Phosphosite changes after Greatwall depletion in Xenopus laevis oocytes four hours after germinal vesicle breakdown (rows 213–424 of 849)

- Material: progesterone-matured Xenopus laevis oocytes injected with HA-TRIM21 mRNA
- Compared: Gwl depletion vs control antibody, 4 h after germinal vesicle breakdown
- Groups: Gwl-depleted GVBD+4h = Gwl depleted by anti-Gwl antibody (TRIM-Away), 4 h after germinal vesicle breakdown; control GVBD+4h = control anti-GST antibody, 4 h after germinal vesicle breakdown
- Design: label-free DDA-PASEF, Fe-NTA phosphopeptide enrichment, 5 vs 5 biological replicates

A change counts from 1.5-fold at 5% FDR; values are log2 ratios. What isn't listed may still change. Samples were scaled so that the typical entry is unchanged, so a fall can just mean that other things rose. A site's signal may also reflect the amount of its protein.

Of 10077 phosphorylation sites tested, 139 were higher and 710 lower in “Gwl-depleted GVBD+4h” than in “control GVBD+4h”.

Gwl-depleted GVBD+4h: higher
gene name,residue,protein id,name,log2 ratio,same direction in
ccdc6.L,S38,A0A974HBK6,Coiled-coil domain-containing protein 6,+2.8,5/5
hint2.S,T65,Q6NTS0,Histidine triad nucleotide binding protein 2 S homeolog,+2.8,5/5
tbc1d4.L,S575,Q6GN12,MGC83651 protein,+2.8,5/5
cdr2.S,S312,A0A1L8EQK7,Cerebellar degeneration-related protein 2,+2.8,5/5
XELAEV_18011849mg,T278,A0A974DLM8,Connector enhancer of kinase suppressor of ras 2,+2.8,5/5
XELAEV_18047891mg,T2118,A0A974BWK1,CWF21 domain-containing protein,+2.8,5/5
sec14l1.L,T200,Q6GPB3,MGC80554 protein,+2.8,5/5
dnttip2.L,S327,A0A1L8FIS5,Deoxynucleotidyltransferase terminal-interacting protein 2,+2.7,4/4
XELAEV_18022865mg,S415,A0A974HNK3,PH domain-containing protein,+2.7,4/4
Q67ER0,S28,Q67ER0,Zinc finger protein 183,+2.7,5/5
igf2bp3-a,T160,O73932,Insulin-like growth factor 2 mRNA-binding protein 3-A,+2.7,5/5
npdc1.1.L,S258,A0A8J1LJG1,Neural proliferation differentiation and control protein 1,+2.7,5/5
rpa2-a,S216,Q6IP18,Replication protein A 32 kDa subunit-A,+2.6,5/5
ptbp1.S,T454,A0A8J1LHF2,Polypyrimidine tract-binding protein 1,+2.6,5/5
XELAEV_18022865mg,Y414,A0A974HNK3,PH domain-containing protein,+2.6,4/4
XELAEV_18047891mg,S2339,A0A974BWK1,CWF21 domain-containing protein,+2.6,5/5
cramp1.L,S310,A0A8J1LTG7,Protein cramped-like isoform X3,+2.6,5/5
msh6.L,T305,Q5FWN5,DNA mismatch repair protein,+2.6,5/5
lmo7.L,S511,A0A8J0U370,LIM domain 7 protein L homeolog isoform X18,+2.6,5/5
lmo7.L,T357,A0A8J0U370,LIM domain 7 protein L homeolog isoform X18,+2.6,5/5
nup35.S,S63,A0A1L8EPF0,Nucleoporin NUP53,+2.6,5/5
nufip2.S,S542,A0A1L8H4V3,Nuclear fragile X mental retardation-interacting protein 2,+2.6,4/4
eml4.L,S192,A0A8J0V683,Echinoderm microtubule-associated protein-like 4 isoform X5,+2.6,5/5
XELAEV_18034801mg,S501,A0A974HBG5,Lymphoid-specific helicase,+2.6,5/5
XELAEV_18025533mg,T956,A0A974HLX9,Ubinuclein-2,+2.5,5/5
kpnb1.S,T10,A0A8J0TPU4,Importin subunit beta isoform X1,+2.5,5/5
melk,T414,Q91821,Maternal embryonic leucine zipper kinase,+2.5,5/5
XELAEV_18038499mg,S1136,A0A974H7I5,DNA excision repair protein ERCC-6-like,+2.5,5/5
XB5727280.S,T233,Q4V7J3,LOC494706 protein,+2.5,5/5
map4k4.L,T886,A0A8J0UFP8,non-specific serine/threonine protein kinase,+2.5,5/5
Q67ER0,S32,Q67ER0,Zinc finger protein 183,+2.5,5/5
XELAEV_18007854mg,S566,A0A974I5T0,BRCA1-associated protein,+2.4,5/5
lmo7.S,S182,A0A8J1MB80,Uncharacterized protein LOC100037140 isoform X3,+2.4,5/5
XELAEV_18045625mg,S347,A0A974C154,non-specific serine/threonine protein kinase,+2.4,5/5
rif1.S,S1448,A0A1L8EP28,replication Timing regulatory factor 1 S homeolog isoform X1,+2.4,5/5
XELAEV_18047891mg,T2344,A0A974BWK1,CWF21 domain-containing protein,+2.4,5/5
dync1li1.S,T503,Q9DDL0,Dynein light intermediate chain,+2.3,5/5
LOC108701130,S1214,A0A8J1LUY0,(E3-independent) E2 ubiquitin-conjugating enzyme UBE2O isoform X1,+2.3,5/5
aup1,S282,B1H1N7,Lipid droplet-regulating VLDL assembly factor AUP1,+2.3,5/5
rpa2-a,T212,Q6IP18,Replication protein A 32 kDa subunit-A,+2.3,5/5
XELAEV_18006108mg,S823,A0A974DZ97,Chromatin assembly factor 1 subunit A,+2.2,5/5
lmo7.S,S221,A0A8J1MB80,Uncharacterized protein LOC100037140 isoform X3,+2.2,5/5
XELAEV_18028687mg,S300,A0A974CS28,Non-specific serine/threonine protein kinase,+2.2,4/4
slain2l.L,S212,A0A1L8F7T0,SLAIN motif-containing protein-like isoform X2,+2.2,5/5
glcci1.L,S49,A0A8J1KUY7,Glucocorticoid induced 1 L homeolog isoform X1,+2.1,5/5
nolc1.L,S430,Q91803,Nucleolar and coiled-body phosphoprotein 1 L homeolog,+2.1,5/5
BRCA1,S1347,B7ZRE7,RING-type E3 ubiquitin transferase BRCA1,+2.1,5/5
XELAEV_18031132mg,T1158,A0A974HFS1,BRCT domain-containing protein,+2.1,5/5
XELAEV_18007393mg,S1936,A0A974E2Z8,DNA polymerase epsilon catalytic subunit,+2.1,5/5
hirip3.S,S328,A0A8J0U4X1,HIRA-interacting protein 3,+2.0,5/5
LOC108701130,S892,A0A8J1LUY0,(E3-independent) E2 ubiquitin-conjugating enzyme UBE2O isoform X1,+2.0,5/5
haus6.S,S898,A0A1L8HNV4,HAUS augmin-like complex subunit 6 isoform X1,+2.0,5/5
lmo7.L,S962,A0A8J0U370,LIM domain 7 protein L homeolog isoform X18,+2.0,5/5
XELAEV_18021169mg,S244,A0A974DAM1,GDP/GTP exchange factor Sec2 N-terminal domain-containing protein,+1.9,5/5
LOC108695735,S123,A0A8J1L7T9,non-specific serine/threonine protein kinase,+1.9,5/5
lmo7.L,T961,A0A8J0U370,LIM domain 7 protein L homeolog isoform X18,+1.9,5/5
irs2-b,S918,Q5RJW5,Insulin receptor substrate 2-B,+1.9,5/5
irs1.S,S978,A0A8J0VLL8,Insulin receptor substrate 1-B-like,+1.9,5/5
mcm4-b,S105,P30664,DNA replication licensing factor mcm4-B,+1.8,5/5
srp72.S,T619,Q6GNA6,Signal recognition particle subunit SRP72,+1.8,5/5
rps6.S,S240,A0A974DTQ5,40S ribosomal protein S6,+1.8,5/5
hint2.S,S63,Q6NTS0,Histidine triad nucleotide binding protein 2 S homeolog,+1.8,5/5
irs1.S,S979,A0A8J0VLL8,Insulin receptor substrate 1-B-like,+1.7,5/5
ark2n.L,S147,A0A8J0VJI2,Uncharacterized protein LOC380047 isoform X1,+1.7,5/5
XELAEV_18026530mg,S524,A0A974CWB1,polynucleotide adenylyltransferase,+1.7,5/5
paics.1.L,T796,A0A1L8HTT3,Multifunctional protein ADE2-like isoform X1,+1.7,5/5
lmo7.L,S1179,A0A8J0U370,LIM domain 7 protein L homeolog isoform X18,+1.6,5/5
lmo7.L,S224,A0A8J0U370,LIM domain 7 protein L homeolog isoform X18,+1.5,5/5
clip1.L,S346,A0A8J1L1Z5,CAP-Gly domain-containing linker protein 1 isoform X6,+1.5,5/5

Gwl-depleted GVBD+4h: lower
symbol,residue,accession,protein,log2 ratio,same direction in
ddx19b.S,S95,Q7ZWV1,RNA helicase,-4.2,5/5
araf.L,S56,A0A974C5I3,non-specific serine/threonine protein kinase,-4.2,2/2
eif4b.S,T218,A0A8J0ULY7,Eukaryotic translation initiation factor 4B,-4.2,5/5
cdk12.L,T494,A0A974H2J7,Cyclin-dependent kinase 12,-4.2,2/2
nup35.L,T248,Q90XA9,Nucleoporin NUP53,-4.2,5/5
gatad2a.S,S342,A0A8J0U284,Uncharacterized protein LOC100158394 isoform X1,-4.2,5/5
slc4a1ap.L,S179,A0A8J1KQL7,Kanadaptin isoform X2,-4.2,5/5
oxr1.L,S492,A0A8J1KY04,Oxidation resistance protein 1,-4.2,5/5
XELAEV_18008445mg,T103,A0A974I631,Spindle and kinetochore-associated protein 1,-4.2,5/5
enah.S,S407,A0A8J0VEJ7,"ENAH, actin regulator S homeolog isoform X2",-4.2,5/5
nup35.L,S247,Q90XA9,Nucleoporin NUP53,-4.2,5/5
dync1li1.S,S402,Q9DDL0,Dynein light intermediate chain,-4.2,5/5
nup35.L,T286,Q90XA9,Nucleoporin NUP53,-4.1,4/4
arhgef16.L,S580,A0A974CGE8,Rho guanine nucleotide exchange factor 16,-4.1,4/4
rps6ka1.L,S369,Q6GR32,Ribosomal protein S6 kinase,-4.1,5/5
trip4.L,S145,Q6GQZ5,MGC83197 protein,-4.1,5/5
afdn.S,S1851,A0A8J1KUH2,Afadin isoform X4,-4.1,5/5
LOC397931,S41,Q5U4V6,Tubulin alpha chain,-4.1,5/5
XELAEV_18017717mg,S719,A0A974DBX0,G2 and S phase-expressed protein 1 N-terminal domain-containing protein,-4.1,5/5
eif2ak4.L,S583,A0A8J0TLR9,non-specific serine/threonine protein kinase,-4.1,5/5
ptk2.L,S977,A0A8J1KX13,Focal adhesion kinase 1,-4.1,5/5
eif5b.L,S452,A0A8J0UG02,Eukaryotic translation initiation factor 5B,-4.1,5/5
mapk1.L,S7,Q6DFK6,Mitogen-activated protein kinase,-4.1,5/5
enah.L,S396,Q6GPL0,"ENAH, actin regulator L homeolog",-4.0,3/3
ncbp1-a,T21,Q6GQ80,Nuclear cap-binding protein subunit 1-A,-4.0,5/5
POLD3,T397,Q52KS2,DNA polymerase delta subunit 3,-4.0,5/5
dhx29,S13,A3KMI0,ATP-dependent RNA helicase dhx29,-4.0,4/4
ckap5.S,S1143,A0A1L8GDM4,Cytoskeleton-associated protein 5-A-like isoform X2,-4.0,3/3
XELAEV_18039228mg,S101,A0A974C773,ABC transporter domain-containing protein,-4.0,5/5
gdi2.S,S439,A0A1L8GTQ4,Rab GDP dissociation inhibitor,-4.0,5/5
nup153.L,S646,A0A8J1KYA8,Nuclear pore complex protein Nup153 isoform X1,-4.0,3/3
XELAEV_18022476mg,S80,A0A974D397,Probable RNA polymerase II nuclear localization protein SLC7A6OS,-4.0,5/5
enah.L,S401,Q6GPL0,"ENAH, actin regulator L homeolog",-4.0,3/3
uri1.L,S427,A0A1L8GL91,URI1 prefoldin-like chaperone L homeolog isoform X1,-4.0,5/5
tsc22d1.L,S378,A0A1L8HHL1,TSC22 domain family protein 1,-4.0,5/5
krt8.1.L,S503,A0A974DRN8,"Keratin, type II cytoskeletal 8",-4.0,5/5
XELAEV_18042330mg,S275,A0A974C3Y0,MAP7 domain-containing protein 3,-4.0,5/5
pikfyve.L,S1495,A0A8J0TWS8,1-phosphatidylinositol-3-phosphate 5-kinase,-4.0,2/2
afdn.S,S1148,A0A8J1KUH2,Afadin isoform X4,-3.9,5/5
LOC108710817,S886,A0A8J1MKI2,Gem-associated protein 5-like isoform X2,-3.9,4/4
fam114a2.S,S120,A0A1L8GR03,Protein FAM114A2 isoform X1,-3.9,5/5
afdn.L,S1152,A0A8J1KLN2,Afadin isoform X5,-3.9,5/5
nup153.S,S363,A0A1L8FSD4,Nuclear pore complex protein Nup153-like,-3.9,5/5
trappc12.S,S136,Q6NU42,MGC81264 protein,-3.9,5/5
zc3h7a.L,S150,Q6DDZ7,Zc3hdc7-prov protein,-3.9,5/5
LOC108710817,S888,A0A8J1MKI2,Gem-associated protein 5-like isoform X2,-3.9,4/4
prrc2c.L,S2116,A0A8J0UXG1,protein PRRC2C isoform X1,-3.9,5/5
mapk1.L,S8,Q6DFK6,Mitogen-activated protein kinase,-3.9,5/5
XELAEV_18028573mg,S7,A0A974CRN8,Cap-specific mRNA (nucleoside-2'-O-)-methyltransferase 1,-3.9,3/3
scai.L,S2,A0A8J0TA18,Protein SCAI,-3.9,4/4
XELAEV_18038773mg,S356,A0A974H7L7,RING-type domain-containing protein,-3.9,5/5
eif4b.S,S217,A0A8J0ULY7,Eukaryotic translation initiation factor 4B,-3.9,5/5
XELAEV_18017898mg,T332,A0A974DCE6,NIPA-like protein,-3.9,5/5
XELAEV_18032566mg,S2161,A0A974CPR4,FHA domain-containing protein,-3.8,4/4
vasp.L,S244,A0A8J0TEN9,Vasodilator stimulated phosphoprotein L homeolog isoform X1,-3.8,5/5
tsc1.S,S1088,A0A1L8F1A4,Hamartin isoform X5,-3.8,4/4
enah.S,S412,A0A8J0VEJ7,"ENAH, actin regulator S homeolog isoform X2",-3.8,5/5
vasp.L,S246,Q6GQB0,MGC80202 protein,-3.8,5/5
xrcc1.S,T230,A0A8J1LDT3,DNA repair protein XRCC1,-3.8,5/5
LOC108719565,S18,A0A8J1L2W3,Histone-lysine N-methyltransferase SETD1B-like isoform X1,-3.8,3/3
XELAEV_18035107mg,S486,A0A974CG65,protein-serine/threonine phosphatase,-3.8,4/4
XELAEV_18039174mg,S49,A0A974C7F7,Negative elongation factor E,-3.8,3/3
LOC108703911,S449,A0A8J0U654,NFATC2-interacting protein,-3.8,5/5
reps1.L,S287,A0A8J0V7T4,RalBP1-associated Eps domain-containing protein 1,-3.8,5/5
ncapd2.S,S109,A0A8J1L9Z9,Condensin complex subunit 1,-3.8,5/5
larp7.L,S301,A0A1L8HUU4,La-related protein 7,-3.7,3/3
ckap5.S,T1138,A0A1L8GDM4,Cytoskeleton-associated protein 5-A-like isoform X2,-3.7,5/5
A0A1X9RKF2,S1673,A0A1X9RKF2,Mediator of DNA damage checkpoint protein 1,-3.7,3/3
XELAEV_18039174mg,S51,A0A974C7F7,Negative elongation factor E,-3.7,5/5
mta2.L,S433,Q9PUN0,Metastasis associated 1 family member 2 L homeolog,-3.7,5/5
XELAEV_18036318mg,S225,A0A974HDC5,Electron transfer flavoprotein subunit beta,-3.7,5/5

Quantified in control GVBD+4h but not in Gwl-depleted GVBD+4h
gene,residue,accession,protein,replicates detected
rif1.S,S1693,A0A1L8EP28,replication Timing regulatory factor 1 S homeolog isoform X1,5/5
XELAEV_18005139mg,S2379,A0A974I336,Biorientation of chromosomes in cell division protein 1-like 1,5/5
XELAEV_18017717mg,S519,A0A974DBX0,G2 and S phase-expressed protein 1 N-terminal domain-containing protein,5/5
chd4.L,T694,A0A8J0T5U5,DNA helicase,5/5
nelfa.S,T277,A0A1L8HKQ3,Negative elongation factor A,4/5
nup153.L,S346,A0A8J1KYA8,Nuclear pore complex protein Nup153 isoform X1,5/5
trip4.L,T122,Q6GQZ5,MGC83197 protein,5/5
incenp-a,S830,O13024,Inner centromere protein A,5/5
rif1.S,S1494,A0A1L8EP28,replication Timing regulatory factor 1 S homeolog isoform X1,5/5
XELAEV_18027277mg,S3594,A0A974HJW6,Midasin,5/5
ktn1.L,S178,A0A8J0TCK7,Kinectin isoform X1,5/5
gak.S,S804,A0A8J0U7Y0,Cyclin-G-associated kinase isoform X2,5/5
mprip.S,S958,A0A8J0U2M5,Myosin phosphatase Rho-interacting protein isoform X5,4/5
fkbp15.L,S880,A0A974C5J5,peptidylprolyl isomerase,5/5
XELAEV_18005325mg,S495,A0A974I347,Microtubule-associated tumor suppressor 1,5/5
LOC108704466,T2065,A0A8J1LHQ4,HECT-type E3 ubiquitin transferase,5/5
XELAEV_18022865mg,S109,A0A974HNK3,PH domain-containing protein,4/5
hmgn1.L,S27,Q9I988,High mobility group HMG-14,5/5
ythdf2.S,S290,Q6NTK2,YTH domain-containing family protein,5/5
LOC108704466,T2061,A0A8J1LHQ4,HECT-type E3 ubiquitin transferase,4/5
ehmt2.L,T477,A0A8J0TJX1,Histone-lysine N-methyltransferase EHMT2 isoform X1,5/5
gcna.L,S295,A0A1L8F6Y3,Uncharacterized protein gcna.L isoform X1,5/5
XELAEV_18041334mg,S145,A0A974C1Y0,Zinc finger CCCH domain-containing protein 14,5/5
mthfsd,S268,Q52L34,Methenyltetrahydrofolate synthase domain-containing protein,4/5
XELAEV_18023178mg,S391,A0A974D6A6,Origin recognition complex subunit 1,5/5
sgta.S,S305,Q6NTZ8,MGC81394 protein,5/5
XELAEV_18022865mg,S113,A0A974HNK3,PH domain-containing protein,4/5
XELAEV_18035122mg,S516,A0A974HBV2,E3 ubiquitin protein ligase,4/5
LOC108697277,S430,A0A8J1LFE0,Eukaryotic translation initiation factor 4 gamma 3 isoform X14,5/5
tarbp2.S,T44,A0A974DJ46,RISC-loading complex subunit TARBP2,5/5
XELAEV_18029541mg,S1242,A0A974CRV4,Eukaryotic translation initiation factor 4 gamma 1,5/5
EIF3A,S1332,A0A974CBX2,Eukaryotic translation initiation factor 3 subunit A,5/5
XELAEV_18006642mg,T318,A0A974I4B8,Groucho/TLE N-terminal Q-rich domain-containing protein,5/5
cap2.L,S303,Q6JV11,Adenylyl cyclase-associated protein,5/5
AXNR,T160,Q9PTP2,Axin-related protein,5/5
XELAEV_18024502mg,T215,A0A974HL21,Dihydrolipoamide acetyltransferase component of pyruvate dehydrogenase complex,5/5
slc4a1ap.L,T181,A0A8J1KQL7,Kanadaptin isoform X2,4/5
XELAEV_18030757mg,T386,A0A974HF09,Serine/threonine-protein kinase greatwall,4/5
XELAEV_18016561mg,T637,A0A974DMS6,FH2 domain-containing protein,5/5
LOC108704466,T220,A0A8J1LHQ4,HECT-type E3 ubiquitin transferase,5/5
rif1.S,S1846,A0A1L8EP28,replication Timing regulatory factor 1 S homeolog isoform X1,5/5
XELAEV_18045467mg,T448,A0A974C0G8,TNRC6 PABC binding domain-containing protein,5/5
tbc1d5.L,S567,A0A1L8FW90,TBC1 domain family member 5 L homeolog isoform X1,5/5
rif1.S,T1849,A0A1L8EP28,replication Timing regulatory factor 1 S homeolog isoform X1,5/5
ptpn23.S,S921,A0A1L8FQA6,Tyrosine-protein phosphatase non-receptor type 23,4/5
XELAEV_18034244mg,S546,A0A974HBB4,UBZ4-type domain-containing protein,4/5
zmym2.S,S784,A0A974DL38,4Fe-4S ferredoxin-type domain-containing protein,5/5
haus6.L,S861,A0JPI0,HAUS augmin like complex subunit 6 L homeolog,5/5
map4.S,T889,A0A1L8FQC1,Microtubule-associated protein,5/5
XELAEV_18043477mg,S550,A0A974BX31,C2H2-type domain-containing protein,5/5
lbhd1.S,S115,A0A1L8GCS7,Uncharacterized protein C11orf98,4/5
cgnl1.L,S572,A0A1L8H0E7,Cingulin-like 1 L homeolog isoform X1,4/5
LOC446951,S631,Q66IN6,LOC446951 protein,5/5
LOC108697277,S432,A0A8J1LFE0,Eukaryotic translation initiation factor 4 gamma 3 isoform X14,5/5
arhgap35.S,S1168,A0A1L8F3C6,Rho GTPase-activating protein 35,4/5
btbd8.L,S1183,Q3SYN0,BTB domain containing 8 L homeolog,5/5
LOC108704466,S218,A0A8J1LHQ4,HECT-type E3 ubiquitin transferase,5/5
EIF3A,T1333,A0A974CBX2,Eukaryotic translation initiation factor 3 subunit A,5/5
raver1.L,S29,A0A8J1MP11,Ribonucleoprotein PTB-binding 1 isoform X1,4/5
XELAEV_18011946mg,T844,A0A974HXY3,Uncharacterized protein,4/5
XELAEV_18005003mg,S739,A0A974DYD1,Lysine-specific demethylase,4/5
mre11,T636,Q9W6K1,Double-strand break repair protein MRE11,4/5
XELAEV_18017699mg,S404,A0A974DBN8,RNA helicase,5/5
XELAEV_18034128mg,S4253,A0A974HEP0,Plectin,5/5
BRAF,T428,B7ZRT9,non-specific serine/threonine protein kinase,4/5
LOC397931,T43,Q5U4V6,Tubulin alpha chain,5/5
XELAEV_18012872mg,S198,A0A974DR30,PB1 domain-containing protein,5/5
washc2a.L,S738,A0A8J0T144,WASH complex subunit 2C isoform X3,5/5
fkbp15.L,S882,A0A974C5J5,peptidylprolyl isomerase,4/5
crybg1.L,S704,A0A8J0V827,Beta/gamma crystallin domain-containing protein 1 isoform X1,4/5
XELAEV_18005325mg,S494,A0A974I347,Microtubule-associated tumor suppressor 1,4/5
hectd1.L,S1365 and/or T1379,A0A1L8FAV0,E3 ubiquitin-protein ligase,5/5